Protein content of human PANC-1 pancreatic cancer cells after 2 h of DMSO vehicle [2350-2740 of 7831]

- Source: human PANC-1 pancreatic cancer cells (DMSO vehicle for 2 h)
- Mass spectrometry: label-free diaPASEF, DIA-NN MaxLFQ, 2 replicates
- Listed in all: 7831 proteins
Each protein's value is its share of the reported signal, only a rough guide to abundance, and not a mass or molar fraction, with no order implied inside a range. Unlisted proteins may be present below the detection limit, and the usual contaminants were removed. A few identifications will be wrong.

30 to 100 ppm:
- AAMP, Angio-associated migratory cell protein
- ABHD10, Palmitoyl-protein thioesterase ABHD10, mitochondrial
- ACADSB, Short/branched chain specific acyl-CoA dehydrogenase, mitochondrial
- ACAP2, Arf-GAP with coiled-coil, ANK repeat and PH domain-containing protein 2
- ACTR10, Actin-related protein 10
- ADAM10, Disintegrin and metalloproteinase domain-containing protein 10
- ADAM9, Disintegrin and metalloproteinase domain-containing protein 9
- ADISSP, Adipose-secreted signaling protein
- AGA, N(4)-(beta-N-acetylglucosaminyl)-L-asparaginase
- AHCTF1, Protein ELYS
- AKAP11, A-kinase anchor protein 11
- AKAP8, A-kinase anchor protein 8
- ALDH4A1, Delta-1-pyrroline-5-carboxylate dehydrogenase, mitochondrial
- ALKBH5, RNA demethylase ALKBH5
- ANKHD1, Ankyrin repeat and KH domain-containing protein 1
- AP3D1, AP-3 complex subunit delta-1
- AP3S1, AP-3 complex subunit sigma-1
- AP5Z1, AP-5 complex subunit zeta-1
- APOL2, Apolipoprotein L2
- APP, Amyloid-beta precursor protein
- ARF5, ADP-ribosylation factor 5
- ARF6, ADP-ribosylation factor 6
- ARHGAP29, Rho GTPase-activating protein 29
- ARL6IP5, PRA1 family protein 3
- ASF1A, Histone chaperone ASF1A
- ATAD1, Outer mitochondrial transmembrane helix translocase
- ATG16L1, Autophagy-related protein 16-1
- ATG5, Autophagy protein 5
- ATP6AP1, V-type proton ATPase subunit S1
- ATP6V1H, V-type proton ATPase subunit H
- AURKAIP1, Small ribosomal subunit protein mS38
- BCAP29, B-cell receptor-associated protein 29
- BCAT2, Branched-chain-amino-acid aminotransferase, mitochondrial
- BCL2L1, Bcl-2-like protein 1
- BEGAIN, Brain-enriched guanylate kinase-associated protein
- BLTP3A, Bridge-like lipid transfer protein family member 3A
- BRK1, Protein BRICK1
- BROX, BRO1 domain-containing protein BROX
- C11orf54, Ester hydrolase C11orf54
- C19orf53, Leydig cell tumor 10 kDa protein homolog
- C1orf122, Uncharacterized protein C1orf122
- C8orf82, UPF0598 protein C8orf82
- C9orf78, Splicing factor C9orf78
- CAMK2G, Calcium/calmodulin-dependent protein kinase type II subunit gamma
- CBFB, Core-binding factor subunit beta
- CBS, Cystathionine beta-synthase
- CCDC86, Coiled-coil domain-containing protein 86
- CCP110, Centriolar coiled-coil protein of 110 kDa
- CD320, CD320 antigen
- CDC40, Pre-mRNA-processing factor 17
- CDCA3, Cell division cycle-associated protein 3
- CDCA8, Borealin
- CDK5RAP3, CDK5 regulatory subunit-associated protein 3
- CDKN2AIP, CDKN2A-interacting protein
- CEP170, Centrosomal protein of 170 kDa
- CEP55, Centrosomal protein of 55 kDa
- CETN2, Centrin-2
- CFAP20, Cilia- and flagella-associated protein 20
- CHCHD1, Small ribosomal subunit protein mS37
- CHCHD6, MICOS complex subunit MIC25
- CHLSN, Protein cholesin
- CHMP1A, Charged multivesicular body protein 1a
- CHMP4A, Charged multivesicular body protein 4a
- CLIC5, Chloride intracellular channel protein 5
- CLPTM1L, Lipid scramblase CLPTM1L
- CLSPN, Claspin
- CLTCL1, Clathrin heavy chain 2
- CMC4, Cx9C motif-containing protein 4
- CNOT3, CCR4-NOT transcription complex subunit 3
- COMMD6, COMM domain-containing protein 6
- COPG2, Coatomer subunit gamma-2
- COPS7B, COP9 signalosome complex subunit 7b
- COX7A2L, Cytochrome c oxidase subunit 7A2-like, mitochondrial
- COX7C, Cytochrome c oxidase subunit 7C, mitochondrial
- CPSF3, Cleavage and polyadenylation specificity factor subunit 3
- CREB1, Cyclic AMP-responsive element-binding protein 1
- CSNK2A2, Casein kinase II subunit alpha'
- CSTF1, Cleavage stimulation factor subunit 1
- CTSL, Procathepsin L
- CUL3, Cullin-3
- CWC27, Spliceosome-associated protein CWC27 homolog
- CYB5A, Cytochrome b5
- CYB5R2, NADH-cytochrome b5 reductase 2
- DAP, Death-associated protein 1
- DCAF7, DDB1- and CUL4-associated factor 7
- DCK, Deoxycytidine kinase
- DCTN3, Dynactin subunit 3
- DCUN1D1, DCN1-like protein 1
- DDX20, Probable ATP-dependent RNA helicase DDX20
- DHRS7, Dehydrogenase/reductase SDR family member 7
- DHX16, Pre-mRNA-splicing factor ATP-dependent RNA helicase DHX16
- DIDO1, Death-inducer obliterator 1
- DLGAP5, Disks large-associated protein 5
- DNAJA4, DnaJ homolog subfamily A member 4
- DNAJC10, DnaJ homolog subfamily C member 10
- DNAJC11, DnaJ homolog subfamily C member 11
- DPF2, Zinc finger protein ubi-d4
- DPM1, Dolichol-phosphate mannosyltransferase subunit 1
- DRAP1, Dr1-associated corepressor
- DYNLT1, Dynein light chain Tctex-type 1
- ECPAS, Proteasome adapter and scaffold protein ECM29
- EIF4A2, Eukaryotic initiation factor 4A-II
- EIF4E2, Eukaryotic translation initiation factor 4E type 2
- EMC1, ER membrane protein complex subunit 1
- EMC10, ER membrane protein complex subunit 10
- EMC2, ER membrane protein complex subunit 2
- ENTR1, Endosome-associated-trafficking regulator 1
- EPS8L2, Epidermal growth factor receptor kinase substrate 8-like protein 2
- EXOSC6, Exosome complex component MTR3
- FAM120A, Constitutive coactivator of PPAR-gamma-like protein 1
- FECH, Ferrochelatase, mitochondrial
- FMR1, Fragile X messenger ribonucleoprotein 1
- FTSJ3, pre-rRNA 2'-O-ribose RNA methyltransferase FTSJ3
- FXR2, RNA-binding protein FXR2
- GATAD2A, Transcriptional repressor p66-alpha
- GATD3B
- GEMIN5, Gem-associated protein 5
- GEMIN8, Gem-associated protein 8
- GGH, Gamma-glutamyl hydrolase
- GHITM, Growth hormone-inducible transmembrane protein
- GLA, Alpha-galactosidase A
- GLTP, Glycolipid transfer protein
- GMNN, Geminin
- GNA11, Guanine nucleotide-binding protein subunit alpha-11
- GNL3L, Guanine nucleotide-binding protein-like 3-like protein
- GNPNAT1, Glucosamine 6-phosphate N-acetyltransferase
- GORASP2, Golgi reassembly-stacking protein 2
- GPATCH4, G patch domain-containing protein 4
- GPS1, COP9 signalosome complex subunit 1
- GPX1, Glutathione peroxidase 1
- GPX4, Phospholipid hydroperoxide glutathione peroxidase GPX4
- GSR, Glutathione reductase, mitochondrial
- GTPBP10, GTP-binding protein 10
- HBS1L, HBS1-like protein
- HCCS, Holocytochrome c-type synthase
- HDHD5, Haloacid dehalogenase-like hydrolase domain-containing 5
- HEATR5B, HEAT repeat-containing protein 5B
- HEBP2, Heme-binding protein 2
- HELLS, Lymphoid-specific helicase
- HGH1, Protein HGH1 homolog
- HMBS, Porphobilinogen deaminase
- HMG20A, High mobility group protein 20A
- IDI1, Isopentenyl-diphosphate Delta-isomerase 1
- IFT27, Intraflagellar transport protein 27 homolog
- IMP3, U3 small nucleolar ribonucleoprotein protein IMP3
- IRAK2, Interleukin-1 receptor-associated kinase-like 2
- IRF2BP2, Interferon regulatory factor 2-binding protein 2
- ISOC1, Isochorismatase domain-containing protein 1
- ISY1, Pre-mRNA-splicing factor ISY1 homolog
- ITGA5, Integrin alpha-5
- ITGA6, Integrin alpha-6
- ITPR3, Inositol 1,4,5-trisphosphate-gated calcium channel ITPR3
- KDM1A, Lysine-specific histone demethylase 1A
- KDSR, 3-ketodihydrosphingosine reductase
- KIF2A, Kinesin-like protein KIF2A
- KIFBP, KIF-binding protein
- KMT2A, Histone-lysine N-methyltransferase 2A
- KNOP1, Lysine-rich nucleolar protein 1
- KNSTRN, Small kinetochore-associated protein
- KRI1, Protein KRI1 homolog
- KYAT3, Kynurenine--oxoglutarate transaminase 3
- LEMD3, Inner nuclear membrane protein Man1
- LEO1, RNA polymerase-associated protein LEO1
- LPCAT2, Lysophosphatidylcholine acyltransferase 2
- LRRC40, Leucine-rich repeat-containing protein 40
- LRWD1, Leucine-rich repeat and WD repeat-containing protein 1
- LUZP1, Leucine zipper protein 1
- LZTFL1, Leucine zipper transcription factor-like protein 1
- M6PR, Cation-dependent mannose-6-phosphate receptor
- MACROD1, ADP-ribose glycohydrolase MACROD1
- MAK16, Protein MAK16 homolog
- MAP2K2, Dual specificity mitogen-activated protein kinase kinase 2
- MCCC1, Methylcrotonoyl-CoA carboxylase subunit alpha, mitochondrial
- MCMBP, Mini-chromosome maintenance complex-binding protein
- MDC1, Mediator of DNA damage checkpoint protein 1
- MECR, Enoyl-[acyl-carrier-protein] reductase, mitochondrial
- MEPCE, 7SK snRNA methylphosphate capping enzyme
- MICAL1, [F-actin]-monooxygenase MICAL1
- MLH1, DNA mismatch repair protein Mlh1
- MORF4L2, Mortality factor 4-like protein 2
- MPI, Mannose-6-phosphate isomerase
- MPP1, 55 kDa erythrocyte membrane protein
- MRGBP, MRG/MORF4L-binding protein
- MRPL16, Large ribosomal subunit protein uL16m
- MRPL18, Large ribosomal subunit protein uL18m
- MRPL2, Large ribosomal subunit protein uL2m
- MRPL20, Large ribosomal subunit protein bL20m
- MRPL55, Large ribosomal subunit protein mL55
- MRPS10, Small ribosomal subunit protein uS10m
- MRPS15, Small ribosomal subunit protein uS15m
- MRRF, Ribosome-recycling factor, mitochondrial
- MRTFB, Myocardin-related transcription factor B
- MTCL2, Microtubule cross-linking factor 2
- MTX2, Metaxin-2
- MYO18A, Unconventional myosin-XVIIIa
- NAA25, N-alpha-acetyltransferase 25, NatB auxiliary subunit
- NAF1, H/ACA ribonucleoprotein complex non-core subunit NAF1
- NAGK, N-acetyl-D-glucosamine kinase
- NAPG, Gamma-soluble NSF attachment protein
- NCSTN, Nicastrin
- NDE1, Nuclear distribution protein nudE homolog 1
- NDUFA12, NADH dehydrogenase [ubiquinone] 1 alpha subcomplex subunit 12
- NELFE, Negative elongation factor E
- NKRF, NF-kappa-B-repressing factor
- NME3, Nucleoside diphosphate kinase 3
- NMI, N-myc-interactor
- NOC3L, Nucleolar complex protein 3 homolog
- NPC1, NPC intracellular cholesterol transporter 1
- NRAS, GTPase NRas
- NSUN5, 28S rRNA (cytosine-C(5))-methyltransferase
- NUBP1, Cytosolic Fe-S cluster assembly factor NUBP1
- NUDT19, Acyl-coenzyme A diphosphatase NUDT19
- NUP133, Nuclear pore complex protein Nup133
- NUP205, Nuclear pore complex protein Nup205
- NUP37, Nucleoporin Nup37
- OCLN, Occludin
- OSBP, Oxysterol-binding protein 1
- OSGEP, tRNA N6-adenosine threonylcarbamoyltransferase
- OSTF1, Osteoclast-stimulating factor 1
- P3H1, Prolyl 3-hydroxylase 1
- P3H2, Prolyl 3-hydroxylase 2
- PAIP1, Polyadenylate-binding protein-interacting protein 1
- PARD6B, Partitioning defective 6 homolog beta
- PARP4, Protein mono-ADP-ribosyltransferase PARP4
- PBK, Lymphokine-activated killer T-cell-originated protein kinase
- PCBD2, Pterin-4-alpha-carbinolamine dehydratase 2
- PCYT2, Ethanolamine-phosphate cytidylyltransferase
- PDE5A, cGMP-specific 3',5'-cyclic phosphodiesterase
- PDS5A, Sister chromatid cohesion protein PDS5 homolog A
- PEF1, Peflin
- PITPNA, Phosphatidylinositol transfer protein alpha isoform
- PML, Protein PML
- PMVK, Phosphomevalonate kinase
- POFUT2, GDP-fucose protein O-fucosyltransferase 2
- POGLUT1, Protein O-glucosyltransferase 1
- POLA2, DNA polymerase alpha subunit B
- POLR1D, DNA-directed RNA polymerases I and III subunit RPAC2
- POLR2B, DNA-directed RNA polymerase II subunit RPB2
- POLR2D, DNA-directed RNA polymerase II subunit RPB4
- POLR2G, DNA-directed RNA polymerase II subunit RPB7
- POLR2H, DNA-directed RNA polymerases I, II, and III subunit RPABC3
- POLR2I, DNA-directed RNA polymerase II subunit RPB9
- POLR2K, DNA-directed RNA polymerases I, II, and III subunit RPABC4
- POP1, Ribonucleases P/MRP protein subunit POP1
- PPFIBP1, Liprin-beta-1
- PPIL4, Peptidyl-prolyl cis-trans isomerase-like 4
- PPP1R18, Phostensin
- PPP3CA, Protein phosphatase 3 catalytic subunit alpha
- PPP4R2, Serine/threonine-protein phosphatase 4 regulatory subunit 2
- PPP6C, Serine/threonine-protein phosphatase 6 catalytic subunit
- PRIM2, DNA primase large subunit
- PRKAB1, 5'-AMP-activated protein kinase subunit beta-1
- PRKCI, Protein kinase C iota type
- PRPS2, Ribose-phosphate pyrophosphokinase 2
- PRPSAP2, Phosphoribosyl pyrophosphate synthase-associated protein 2
- PTCD3, Small ribosomal subunit protein mS39
- PTGR1, Prostaglandin reductase 1
- PTP4A2, Protein tyrosine phosphatase type IVA 2
- PTPN12, Tyrosine-protein phosphatase non-receptor type 12
- PTTG1IP, Pituitary tumor-transforming gene 1 protein-interacting protein
- PUM1, Pumilio homolog 1
- QRICH1, Transcriptional regulator QRICH1
- RAB12, Ras-related protein Rab-12
- RAB23, Ras-related protein Rab-23
- RAB3GAP1, Rab3 GTPase-activating protein catalytic subunit
- RAB5A, Ras-related protein Rab-5A
- RABL6, Rab-like protein 6
- RAD21, Double-strand-break repair protein rad21 homolog
- RAP2B, Ras-related protein Rap-2b
- RAP2C, Ras-related protein Rap-2c
- RBM33, RNA-binding protein 33
- RBM34, RNA-binding protein 34
- RBM7, RNA-binding protein 7
- RBP7, Retinoid-binding protein 7
- RCOR1, REST corepressor 1
- RDH11, Retinol dehydrogenase 11
- RGS10, Regulator of G-protein signaling 10
- RIPK1, Receptor-interacting serine/threonine-protein kinase 1
- RNF181, E3 ubiquitin-protein ligase RNF181
- RNGTT, mRNA-capping enzyme
- RP2, Protein XRP2
- RPGRIP1L, Protein fantom
- RPS27L, Ribosomal protein eS27-like
- RPS6KA3, Ribosomal protein S6 kinase alpha-3
- RRAS, Ras-related protein R-Ras
- RRP1, Ribosomal RNA processing protein 1 homolog A
- RRP7A, Ribosomal RNA-processing protein 7 homolog A
- RSF1, Remodeling and spacing factor 1
- RSRC2, Arginine/serine-rich coiled-coil protein 2
- RTF2, Replication termination factor 2
- RTKN, Rhotekin
- S100A16, Protein S100-A16
- SACM1L, Phosphatidylinositol-3-phosphatase SAC1
- SEPHS1, Selenide, water dikinase 1
- SHC1, SHC-transforming protein 1
- SKIC2, Superkiller complex protein 2
- SKIC3, Superkiller complex protein 3
- SLC12A7, Solute carrier family 12 member 7
- SLC26A2, Sulfate transporter
- SLC35B2, Adenosine 3'-phospho 5'-phosphosulfate transporter 1
- SMARCC1, SWI/SNF complex subunit SMARCC1
- SP100, Nuclear autoantigen Sp-100
- SPAG5, Sperm-associated antigen 5
- SPCS3, Signal peptidase complex subunit 3
- SPTLC2, Serine palmitoyltransferase 2
- SREK1, Splicing regulatory glutamine/lysine-rich protein 1
- SRP19, Signal recognition particle 19 kDa protein
- STAT5B, Signal transducer and activator of transcription 5B
- STEAP3, Metalloreductase STEAP3
- STOM, Stomatin
- STRN, Striatin
- SUCLA2, Succinate--CoA ligase [ADP-forming] subunit beta, mitochondrial
- SUN1, SUN domain-containing protein 1
- SUPT6H, Transcription elongation factor SPT6
- SUPV3L1, ATP-dependent RNA helicase SUPV3L1, mitochondrial
- SYNJ2BP, Synaptojanin-2-binding protein
- SYNPO, Synaptopodin
- TACC3, Transforming acidic coiled-coil-containing protein 3
- TAP2, Antigen peptide transporter 2
- TBL3, Transducin beta-like protein 3
- TCEAL3, Transcription elongation factor A protein-like 3
- TEX264, Testis-expressed protein 264
- TFCP2, Alpha-globin transcription factor CP2
- TGOLN2, Trans-Golgi network integral membrane protein 2
- THEM6, Protein THEM6
- THOC5, THO complex subunit 5
- THOP1, Thimet oligopeptidase
- THUMPD1, THUMP domain-containing protein 1
- TIMM10B, Mitochondrial import inner membrane translocase subunit Tim10 B
- TIMM17A, Mitochondrial import inner membrane translocase subunit Tim17-A
- TIMM8B, Mitochondrial import inner membrane translocase subunit Tim8 B
- TIMMDC1, Complex I assembly factor TIMMDC1, mitochondrial
- TJP1, Tight junction protein 1
- TJP2, Tight junction protein 2
- TMA16, Translation machinery-associated protein 16
- TP53I3, Quinone oxidoreductase PIG3
- TPBG, Trophoblast glycoprotein
- TPP2, Tripeptidyl-peptidase 2
- TPRKB, EKC/KEOPS complex subunit TPRKB
- TRADD, Tumor necrosis factor receptor type 1-associated DEATH domain protein
- TRIM47, E3 ubiquitin-protein ligase TRIM47
- TRIO, Triple functional domain protein
- TRIP10, Cdc42-interacting protein 4
- TRIP13, Pachytene checkpoint protein 2 homolog
- TRMT1, tRNA (guanine(26)-N(2))-dimethyltransferase
- TRMT61A, tRNA (adenine(58)-N(1))-methyltransferase catalytic subunit TRMT61A
- TRPV2, Transient receptor potential cation channel subfamily V member 2
- TTC27, Tetratricopeptide repeat protein 27
- TTLL12, Tubulin--tyrosine ligase-like protein 12
- TUBG1, Tubulin gamma-1 chain
- TYMS, Thymidylate synthase
- UBA6, Ubiquitin-like modifier-activating enzyme 6
- UBE2G1, Ubiquitin-conjugating enzyme E2 G1
- UBE2K, Ubiquitin-conjugating enzyme E2 K
- UBQLN4, Ubiquilin-4
- UHRF1, E3 ubiquitin-protein ligase UHRF1
- UNC119B, Protein unc-119 homolog B
- UPF2, Regulator of nonsense transcripts 2
- UPF3B, Regulator of nonsense transcripts 3B
- USP11, Ubiquitin carboxyl-terminal hydrolase 11
- USP15, Ubiquitin carboxyl-terminal hydrolase 15
- USP8, Ubiquitin carboxyl-terminal hydrolase 8
- UTP15, U3 small nucleolar RNA-associated protein 15 homolog
- UTP3, Something about silencing protein 10
- UTRN, Utrophin
- VKORC1L1, Vitamin K epoxide reductase complex subunit 1-like protein 1
- VMP1, Vacuole membrane protein 1
- VPS13B, Intermembrane lipid transfer protein VPS13B
- VPS13C, Intermembrane lipid transfer protein VPS13C
- VPS33A, Vacuolar protein sorting-associated protein 33A
- VPS50, Syndetin
- VRK1, Serine/threonine-protein kinase VRK1
- VRK2, Serine/threonine-protein kinase VRK2
- WDR5, WD repeat-containing protein 5
- WDR70, WD repeat-containing protein 70
- WDR74, WD repeat-containing protein 74
- WRNIP1, ATPase WRNIP1
- WTAP, Pre-mRNA-splicing regulator WTAP
- XAB2, Pre-mRNA-splicing factor SYF1
- XPOT, Exportin-T
- XRCC1, DNA repair protein XRCC1
- XRCC4, DNA repair protein XRCC4
- YES1, Tyrosine-protein kinase Yes
- YIPF4, Protein YIPF4
- YIPF5, Protein YIPF5
- YTHDF3, YTH domain-containing family protein 3
- ZDHHC5, Palmitoyltransferase ZDHHC5
- ZNF326, DBIRD complex subunit ZNF326
- ZNF622, Cytoplasmic 60S subunit biogenesis factor ZNF622
- ZNF800, Zinc finger protein 800
- ZNHIT6, Box C/D snoRNA protein 1